XP_013852658.1 – histone H2A type 2-C in Sus scrofa

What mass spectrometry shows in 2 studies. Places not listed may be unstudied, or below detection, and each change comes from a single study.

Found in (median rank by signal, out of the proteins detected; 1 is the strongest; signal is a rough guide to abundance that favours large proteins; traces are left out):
• triceps brachii muscle | #140 of 950 (1 study)
• biceps femoris muscle | #150 of 910 (1 study)
• heart | #220 of 1300 (2 studies, 170 to 270)

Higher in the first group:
• heart of domestic pigs | GHR knockout vs wild type | 1.7-fold (n=8)